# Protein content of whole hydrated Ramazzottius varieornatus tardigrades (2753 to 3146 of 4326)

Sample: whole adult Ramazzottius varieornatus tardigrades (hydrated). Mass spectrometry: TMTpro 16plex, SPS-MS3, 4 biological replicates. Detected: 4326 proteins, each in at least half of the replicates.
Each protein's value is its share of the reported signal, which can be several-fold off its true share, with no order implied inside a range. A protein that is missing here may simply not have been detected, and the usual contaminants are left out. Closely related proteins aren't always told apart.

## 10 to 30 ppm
  RvY_00184-1, Metaxin glutathione S-transferase domain-containing protein
  RvY_00228-1, Trafficking protein particle complex subunit 13
  RvY_00304-1, Carboxylesterase type B domain-containing protein
  RvY_00341-1, EML-like second beta-propeller domain-containing protein
  RvY_00402-1, Ig-like domain-containing protein
  RvY_00439-1, Macro domain-containing protein
  RvY_00442-1, NADPH-dependent FMN reductase-like domain-containing protein
  RvY_00443-1, Uncharacterized protein
  RvY_00468-1, Uncharacterized protein
  RvY_00606-1, Large ribosomal subunit protein mL62
  RvY_00676-1, Deoxyhypusine hydroxylase
  RvY_00682-1, non-specific serine/threonine protein kinase
  RvY_00683-1, Major facilitator superfamily (MFS) profile domain-containing protein
  RvY_00749-1, MD-2-related lipid-recognition domain-containing protein
  RvY_00784-1, Large ribosomal subunit protein mL45
  RvY_00798-1, Calponin-homology (CH) domain-containing protein
  RvY_00802-1, Ras-related GTP-binding protein A
  RvY_00811, Uncharacterized protein
  RvY_00816, NADPH oxidase 5
  RvY_00846-1, Dehydrogenase/reductase SDR family member 11
  RvY_00863-2, Uncharacterized protein
  RvY_00877, Peptidase S1 domain-containing protein
  RvY_00900-1, Syntaxin 6 N-terminal domain-containing protein
  RvY_00920-1, Metalloendopeptidase
  RvY_00958-1, Helicase SKI2W
  RvY_01030-1, Putative auto-transporter adhesin head GIN domain-containing protein
  RvY_01054-1, HSP20-2
  RvY_01065-1, Ectonucleoside triphosphate diphosphohydrolase 1
  RvY_01083-1, Uncharacterized protein
  RvY_01084-1, Troponin T
  RvY_01113-1, FIP-RBD domain-containing protein
  RvY_01151-1, EGF-like domain-containing protein
  RvY_01187, Rho guanine nucleotide exchange factor 11
  RvY_01195-1, Carbonic anhydrase
  RvY_01222-1, Selenoprotein S
  RvY_01304, Ubiquitin fusion degradation protein 1 homolog
  RvY_01345, Extracellular Endonuclease subunit A domain-containing protein
  RvY_01352-1, Small ribosomal subunit protein uS15m
  RvY_01367-1, UDP-glucuronosyltransferase
  RvY_01402-1, Peptidase S1 domain-containing protein
  RvY_01444, Uncharacterized protein
  RvY_01465-1, UPAR/Ly6 domain-containing protein
  RvY_01496-1, E3 ubiquitin-protein ligase CBL
  RvY_01564-1, Casein kinase substrate phosphoprotein PP28 domain-containing protein
  RvY_01725, EF-hand domain-containing protein
  RvY_01981-1, Holocytochrome c-type synthase
  RvY_02070-1, WAP domain-containing protein
  RvY_02076, Uncharacterized protein
  RvY_02104-1, Histone H2A/H2B/H3 domain-containing protein
  RvY_02114-1, WASH complex subunit strumpellin
  RvY_02122, Protein odr-4 homolog
  RvY_02133-1, F-box domain-containing protein
  RvY_02175-1, vitamin-K-epoxide reductase (warfarin-sensitive)
  RvY_02268-1, Uncharacterized protein
  RvY_02650-1, ZP domain-containing protein
  RvY_02775-1, UV excision repair protein RAD23
  RvY_02805-1, Mannose-P-dolichol utilization defect 1 protein homolog
  RvY_03227-1, Mitochondrial chaperone BCS1
  RvY_03270-1, NADH dehydrogenase [ubiquinone] 1 alpha subcomplex subunit 7
  RvY_03276-1, RRM domain-containing protein
  RvY_03279-1, Sodium/hydrogen exchanger
  RvY_03281-1, Protein phosphatase inhibitor 2
  RvY_03379-1, Cytochrome c oxidase assembly factor 6
  RvY_03422-1, GPN-loop GTPase
  RvY_03443-1, Phospholipase
  RvY_03456-1, Radical SAM core domain-containing protein
  RvY_03518-1, LysM domain-containing protein
  RvY_03711-1, SUEL-type lectin domain-containing protein
  RvY_03861-1, 3-methyl-2-oxobutanoate dehydrogenase (2-methylpropanoyl-transferring)
  RvY_03898, HP domain-containing protein
  RvY_03950-1, Saposin A-type domain-containing protein
  RvY_03960-1, Thioredoxin domain-containing protein
  RvY_03986-1, Endoplasmic reticulum junction formation protein lunapark
  RvY_04050-1, Peptidase M13 N-terminal domain-containing protein
  RvY_04159, Thymidine kinase
  RvY_04161-1, Uncharacterized protein
  RvY_04204-1, Sodium/potassium-transporting ATPase subunit beta
  RvY_04208, F-box domain-containing protein
  RvY_04236-1, Eukaryotic peptide chain release factor subunit 1
  RvY_04264, Phosphodiesterase
  RvY_04316-1, Ras-related protein Rab-3
  RvY_04375-1, Rho-GAP domain-containing protein
  RvY_04457-1, Swiss cheese
  RvY_04541-1, Pyridoxal phosphate homeostasis protein
  RvY_04650-1, ATP-binding cassette sub-family B member 10, mitochondrial
  RvY_04739-1, Protein sleepless
  RvY_04748-1, Cytochrome c oxidase assembly factor 7 homolog
  RvY_04888-1, DDRGK domain-containing protein 1
  RvY_04959-1, Corticotropin-releasing factor-binding protein
  RvY_04998, PRA1 family protein
  RvY_05106-1, Uncharacterized protein
  RvY_05116-1, Armadillo repeat-containing domain-containing protein
  RvY_05124-1, Sulfotransferase domain-containing protein
  RvY_05131-1, Tyrosine-protein kinase
  RvY_05134-1, G-protein coupled receptors family 2 profile 2 domain-containing protein
  RvY_05151-1, Large ribosomal subunit protein mL43
  RvY_05218-1, t-SNARE coiled-coil homology domain-containing protein
  RvY_05229-1, J domain-containing protein
  RvY_05231-1, 1-phosphatidylinositol 4,5-bisphosphate phosphodiesterase
  RvY_05238-1, Nuclear pore protein
  RvY_05258, DNA replication licensing factor MCM2
  RvY_05336, inositol-polyphosphate 5-phosphatase
  RvY_05383-1, GATA-type domain-containing protein
  RvY_05385-1, CCR4-NOT transcription complex subunit 9
  RvY_05473-1, PDZ domain-containing protein
  RvY_05498-1, MAGUK p55 subfamily member 5
  RvY_05578-1, G-protein coupled receptors family 3 profile domain-containing protein
  RvY_05643-1, CARD domain-containing protein
  RvY_05683-1, Uncharacterized protein
  RvY_05692-1, HOOK N-terminal domain-containing protein
  RvY_05826-1, Ribosomal protein S9
  RvY_05843-1, PID domain-containing protein
  RvY_05911-1, THUMP domain-containing protein
  RvY_05943-1, PAW domain-containing protein
  RvY_06007-1, Uncharacterized protein
  RvY_06065-1, DOMON domain-containing protein
  RvY_06102-1, Uncharacterized protein
  RvY_06172-1, RNA-binding protein Luc7-like 2
  RvY_06193-1, non-specific serine/threonine protein kinase
  RvY_06205-1, Association with the SNF1 complex (ASC) domain-containing protein
  RvY_06215-1, Fatty acid hydroxylase domain-containing protein
  RvY_06328-1, Uncharacterized protein
  RvY_06410-1, 5-3 exoribonuclease
  RvY_06500-1, Protein quiver
  RvY_06538-1, Fibronectin type-III domain-containing protein
  RvY_06585-1, Peripheral subunit-binding (PSBD) domain-containing protein
  RvY_06615-1, Chitin-binding type-2 domain-containing protein
  RvY_06961-1, Protein SHQ1 homolog
  RvY_06966-1, alpha-1,2-Mannosidase
  RvY_07023-1, Transcription factor 25
  RvY_07078-1, UBR-type domain-containing protein
  RvY_07102-1, Attacin C-terminal domain-containing protein
  RvY_07119, NADP-dependent oxidoreductase domain-containing protein
  RvY_07164-1, Uncharacterized protein
  RvY_07219, 6-pyruvoyl tetrahydrobiopterin synthase
  RvY_07230, Sugar phosphate phosphatase
  RvY_07279, FAD-binding PCMH-type domain-containing protein
  RvY_07342-1, Ubiquitin-like domain-containing protein
  RvY_07367-1, Autophagy protein 5
  RvY_07383-1, Transcription initiation factor IIF subunit alpha
  RvY_07468-1, Suppressor of forked domain-containing protein
  RvY_07569-1, Uncharacterized protein
  RvY_07625-1, Mediator of RNA polymerase II transcription subunit 14
  RvY_07676, Transmembrane protein 159
  RvY_07700, Diphosphomevalonate decarboxylase
  RvY_07703-1, Cytosolic Fe-S cluster assembly factor NUBP2 homolog
  RvY_07723-1, Peptidase M20 domain-containing protein 2
  RvY_07754, Arginine-hydroxylase NDUFAF5, mitochondrial
  RvY_07805-1, Thyroglobulin type-1 domain-containing protein
  RvY_07869, F-BAR domain-containing protein
  RvY_07919-1, protein kinase C
  RvY_08012-1, Piwi domain-containing protein
  RvY_08385-1, Major facilitator superfamily (MFS) profile domain-containing protein
  RvY_08412-1, D-2-hydroxyglutarate dehydrogenase, mitochondrial
  RvY_08516-1, Sushi domain-containing protein
  RvY_08560-1, TraB domain-containing protein
  RvY_08677-1, Misato Segment II tubulin-like domain-containing protein
  RvY_08715-1, Uncharacterized protein
  RvY_08760-1, ubiquitinyl hydrolase 1
  RvY_08783-1, F-box domain-containing protein
  RvY_08789-1, Uncharacterized protein
  RvY_08832-1, Fumarylacetoacetase
  RvY_08872, CCAAT-binding factor domain-containing protein
  RvY_08895-1, carnitine O-palmitoyltransferase
  RvY_09066, N-alpha-acetyltransferase 20
  RvY_09094-1, Protein MIX23
  RvY_09121-1, CID domain-containing protein
  RvY_09135-1, Dynein light intermediate chain
  RvY_09191-1, 3-keto-steroid reductase
  RvY_09250-1, Kinesin motor domain-containing protein
  RvY_09334-1, L-gulonate 3-dehydrogenase
  RvY_09391-1, 1-acyl-sn-glycerol-3-phosphate acyltransferase
  RvY_09403-1, Tetratricopeptide repeat protein 7 N-terminal domain-containing protein
  RvY_09432-1, Uncharacterized protein
  RvY_09433, Uncharacterized protein
  RvY_09455-1, Dedicator of cytokinesis protein 1
  RvY_09470-1, protein-tyrosine-phosphatase
  RvY_09477-1, DRBM domain-containing protein
  RvY_09492-1, polyribonucleotide nucleotidyltransferase
  RvY_09506-1, BAH domain-containing protein
  RvY_09602-1, Alpha-ketoglutarate-dependent dioxygenase AlkB-like domain-containing protein
  RvY_09626-1, SAM-dependent MTase RsmB/NOP-type domain-containing protein
  RvY_09639, FHF complex subunit HOOK-interacting protein C-terminal domain-containing protein
  RvY_09671-1, Phosphatidylinositol-3-phosphate phosphatase
  RvY_09755-1, Serpin domain-containing protein
  RvY_09782, Peptide-methionine (R)-S-oxide reductase
  RvY_09861-1, Ig-like domain-containing protein
  RvY_09864-1, 4a-hydroxytetrahydrobiopterin dehydratase
  RvY_09890-1, Large ribosomal subunit protein uL2 C-terminal domain-containing protein
  RvY_09905-1, Uncharacterized protein
  RvY_09928-1, SH3 domain-containing protein
  RvY_09933-1, Transporter
  RvY_09934-1, Uncharacterized protein
  RvY_09955-1, FAD synthase
  RvY_09970-1, Inositol polyphosphate 1-phosphatase
  RvY_09971-1, Uncharacterized protein
  RvY_09972, Protein kinase domain-containing protein
  RvY_09981-1, Ubiquitin carboxyl-terminal hydrolase MINDY
  RvY_10070-1, Nuclear receptor domain-containing protein
  RvY_10085, L-fucokinase domain-containing protein
  RvY_10089-1, Polypeptide N-acetylgalactosaminyltransferase
  RvY_10191-1, Pseudouridine 5-phosphatase
  RvY_10281-1, Caspase family p20 domain-containing protein
  RvY_10293-1, Ubiquitin-like protease family profile domain-containing protein
  RvY_10346, Metalloendopeptidase
  RvY_10363-1, UBX domain-containing protein 4
  RvY_10435-1, palmitoyl-protein hydrolase
  RvY_10436-1, V-type proton ATPase subunit G
  RvY_10480, Palmitoyl-protein thioesterase 1
  RvY_10491-1, SH3 domain-containing protein
  RvY_10518-1, Arginase
  RvY_10542-1, Ubiquitin-like modifier-activating enzyme 5
  RvY_10586, Exocyst complex component 2
  RvY_10594-1, C2 domain-containing protein
  RvY_10608-1, Uncharacterized protein
  RvY_10612-1, CTLH domain-containing protein
  RvY_10710-1, RNA helicase
  RvY_10799-1, Uncharacterized protein
  RvY_10803-1, Uncharacterized protein
  RvY_10813, Laminin subunit alpha-2
  RvY_10836, Chromo domain-containing protein
  RvY_10841-1, RAD50-interacting protein 1
  RvY_10993-1, Glucose/Sorbosone dehydrogenase domain-containing protein
  RvY_10997-1, WAP domain-containing protein
  RvY_11101-1, Uncharacterized protein
  RvY_11183, PDZ domain-containing protein
  RvY_11232-1, Hemimethylated DNA-binding domain-containing protein
  RvY_11355-1, RRM domain-containing protein
  RvY_11362-1, Polyprenyldihydroxybenzoate methyltransferase
  RvY_11416-1, Metalloendopeptidase
  RvY_11433-1, calcium/calmodulin-dependent protein kinase
  RvY_11558-1, Actin-related protein 10
  RvY_11589-1, Leucine-rich repeat protein SHOC-2
  RvY_11611-1, N-terminal kinase-like protein
  RvY_11755-1, Legumain prodomain domain-containing protein
  RvY_11815-1, Phosphotyrosine protein phosphatase I domain-containing protein
  RvY_11824-1, LRRCT domain-containing protein
  RvY_11857, t-SNARE coiled-coil homology domain-containing protein
  RvY_11913-1, Splicing factor YJU2
  RvY_11920-1, SUEL-type lectin domain-containing protein
  RvY_11940-1, Alpha-1,4-N-acetylglucosaminyltransferase
  RvY_11977-1, Uncharacterized protein
  RvY_12012-1, Phosphoglycolate phosphatase
  RvY_12049-1, Large ribosomal subunit protein bL17m
  RvY_12104, Carboxypeptidase D
  RvY_12161-1, Sushi, von Willebrand factor type A, EGF and pentraxin domain-containing protein 1
  RvY_12167-1, Ribosome production factor 2 homolog
  RvY_12197-1, Phosphoserine phosphatase
  RvY_12293-1, ZP domain-containing protein
  RvY_12295-1, ZP domain-containing protein
  RvY_12353-1, Arf-GAP domain-containing protein
  RvY_12390-1, HD/PDEase domain-containing protein
  RvY_12538-1, Golgi SNAP receptor complex member 1
  RvY_12590, Uncharacterized protein
  RvY_12750-1, Uncharacterized protein
  RvY_12755-1, Cytochrome P450
  RvY_12758-1, Terpene cyclase/mutase family member
  RvY_12791-1, Nucleotide exchange factor Fes1 domain-containing protein
  RvY_12819-1, Major facilitator superfamily (MFS) profile domain-containing protein
  RvY_12842-1, Translation initiation factor 3 N-terminal domain-containing protein
  RvY_12846-1, Uncharacterized protein
  RvY_12919-1, V-type proton ATPase subunit F
  RvY_12934-1, PITH domain-containing protein
  RvY_13020-1, Serine/threonine-protein kinase 11-interacting protein
  RvY_13047, Calcium-transporting ATPase
  RvY_13049-1, P-type domain-containing protein
  RvY_13168-1, Conserved oligomeric Golgi complex subunit 3
  RvY_13228-1, DUF19 domain-containing protein
  RvY_13289-1, Multidrug resistance-associated protein 1
  RvY_13293, VWFA domain-containing protein
  RvY_13515-1, Dehydrogenase/reductase SDR family member 4
  RvY_13591-1, Exocyst component Exo84 C-terminal domain-containing protein
  RvY_13610-1, DUF647 domain-containing protein
  RvY_13616-1, Sushi domain-containing protein
  RvY_13617-1, Mitochondrial DNA polymerase catalytic subunit
  RvY_13639-1, Anaphase-promoting complex subunit 4-like WD40 domain-containing protein
  RvY_13642-1, Uncharacterized protein
  RvY_13644-1, Glycosyl transferase family 3 N-terminal domain-containing protein
  RvY_13670-1, U3 small nucleolar RNA-associated protein 15 homolog
  RvY_13700-1, Ubiquitin carboxyl-terminal hydrolase
  RvY_13738-1, Uncharacterized protein
  RvY_13823-1, TLC domain-containing protein
  RvY_13835-1, Inositol polyphosphate-related phosphatase domain-containing protein
  RvY_13888-1, Uncharacterized protein
  RvY_13893-1, Sm domain-containing protein
  RvY_13894-1, Bromo domain-containing protein
  RvY_13933-1, Maf-like protein
  RvY_13980-1, P-type Cu(+) transporter
  RvY_13992-1, Oxysterol-binding protein
  RvY_13995-1, ribonuclease Z
  RvY_14031, Uncharacterized protein
  RvY_14064-1, HpcH/HpaI aldolase/citrate lyase domain-containing protein
  RvY_14070-1, 2,3-cyclic-nucleotide 3-phosphodiesterase
  RvY_14127-1, Apple domain-containing protein
  RvY_14186-1, Uncharacterized protein
  RvY_14220-1, RRM domain-containing protein
  RvY_14227-1, Uncharacterized protein
  RvY_14244-1, non-specific serine/threonine protein kinase
  RvY_14258-1, PHTF1/2 N-terminal domain-containing protein
  RvY_14272-1, Rab3-GAP regulatory subunit N-terminal domain-containing protein
  RvY_14385-1, Nucleoporin NSP1-like C-terminal domain-containing protein
  RvY_14452-1, Uncharacterized protein
  RvY_14490-1, Small ribosomal subunit protein uS10m
  RvY_14493-1, mRNA export factor GLE1
  RvY_14536-1, Barrier-to-autointegration factor
  RvY_14602-1, thioredoxin-dependent peroxiredoxin
  RvY_14676-1, Immunoglobulin-binding protein 1
  RvY_14706-1, Exonuclease domain-containing protein
  RvY_15196-1, RNA-binding protein NOB1
  RvY_15199, Calpain catalytic domain-containing protein
  RvY_15239, Phosphoinositide phospholipase C
  RvY_15262, Ubiquinone biosynthesis protein
  RvY_15379-1, Conserved oligomeric Golgi complex subunit 1
  RvY_15419-1, Ubiquitin-like protein NEDD8
  RvY_15450-1, Histone H2A
  RvY_15465-1, Tudor domain-containing protein
  RvY_15561-1, Trafficking protein particle complex subunit
  RvY_15571-1, Uncharacterized protein
  RvY_15625, SH3 domain-containing protein
  RvY_15638-1, U3 small nucleolar RNA-associated protein 13 C-terminal domain-containing protein
  RvY_15676-1, DUF866 domain-containing protein
  RvY_15700-1, PHD-type domain-containing protein
  RvY_15724-1, Serine/threonine-protein kinase RIO3
  RvY_15831-1, S1 motif domain-containing protein
  RvY_15845-1, Proline dehydrogenase
  RvY_15898-1, pantothenate kinase
  RvY_16005-1, Apextrin C-terminal domain-containing protein
  RvY_16032-1, Cytochrome c oxidase subunit 5A, mitochondrial
  RvY_16061-1, THAP-type domain-containing protein
  RvY_16075-1, Thioredoxin-like fold domain-containing protein
  RvY_16083-1, Glycosylphosphatidylinositol anchor attachment 1 protein
  RvY_16109-1, SET domain-containing protein
  RvY_16116-1, C2H2-type domain-containing protein
  RvY_16150-1, Raptor N-terminal CASPase-like domain-containing protein
  RvY_16179-1, Metalloendopeptidase
  RvY_16240-1, N-acetyltransferase domain-containing protein
  RvY_16242-1, Cystatin domain-containing protein
  RvY_16339, Cytochrome P450
  RvY_16451-1, Uncharacterized protein
  RvY_16507, DOMON domain-containing protein
  RvY_16525-1, Aminopeptidase
  RvY_16529-1, Protein EFR3 homolog B
  RvY_16533-1, Zinc finger Ran-binding domain-containing protein 2
  RvY_16550-1, procollagen-proline 4-dioxygenase
  RvY_16572, Alpha-N-acetylglucosaminidase
  RvY_16686-1, tRNA (cytosine(34)-C(5))-methyltransferase
  RvY_16740-1, Glucose/Sorbosone dehydrogenase domain-containing protein
  RvY_16845-1, Peptidase S1 domain-containing protein
  RvY_17022-1, Sulfotransferase domain-containing protein
  RvY_17043-1, Uncharacterized protein
  RvY_17171-1, Uncharacterized protein
  RvY_17188-1, peptidylprolyl isomerase
  RvY_17290-1, Store-operated calcium entry-associated regulatory factor
  RvY_17409-1, Symplekin
  RvY_17446-1, Invertebrate defensins family profile domain-containing protein
  RvY_17454-1, Serine/threonine-protein phosphatase 2A activator
  RvY_17487-1, SAM domain-containing protein
  RvY_17562-1, Rab-GAP TBC domain-containing protein
  RvY_17574-1, EF-hand domain-containing protein
  RvY_17595-1, Ceramide transfer protein
  RvY_17650-1, Uncharacterized protein
  RvY_17733-1, Neuroendocrine protein 7B2
  RvY_17782-1, DNA-directed RNA polymerases I, II, and III subunit RPABC3
  RvY_17785-1, Pre-mRNA-processing factor 6
  RvY_17795, ATP-dependent RNA helicase
  RvY_17798-1, Cadherin domain-containing protein
  RvY_17849-1, Ribosomal protein L1
  RvY_17859, RRM domain-containing protein
  RvY_17869, Prohormone-4
  RvY_17882-1, P/Homo B domain-containing protein
  RvY_17887-1, BMERB domain-containing protein
  RvY_17916-1, Choline/carnitine acyltransferase domain-containing protein
  RvY_17933-1, DM14 domain-containing protein
  RvY_17956-1, BTB domain-containing protein
  RvY_17971-1, GRIP domain-containing protein
  RvY_17986-1, Phosphatidylinositol-4,5-bisphosphate 4-phosphatase
  RvY_18130-1, Succinate dehydrogenase assembly factor 3
  RvY_18139-1, PUM-HD domain-containing protein
  RvY_18289-1, Conserved oligomeric Golgi complex subunit 5
  RvY_18296-1, Uncharacterized protein
  RvY_18393-1, BRCA1-associated protein
  RvY_18475-1, 5-demethoxyubiquinone hydroxylase, mitochondrial
  RvY_18491, Uncharacterized protein
  RvY_18554-1, Phosphatidylinositol 3-kinase regulatory subunit alpha
  RvY_18607-1, MIF4G domain-containing protein
  RvY_18616-1, PurM-like C-terminal domain-containing protein
  RvY_18644, Histone deacetylase domain-containing protein
  RvY_18689-1, MARVEL domain-containing protein
  RvY_18800-1, Uncharacterized protein
  RvY_18897-1, Uncharacterized protein
  RvY_18940-1, Granulins domain-containing protein
  RvY_18972-1, RRM domain-containing protein
  RvY_19025-1, P-type domain-containing protein
  RvY_19103-1, Small ribosomal subunit protein mS40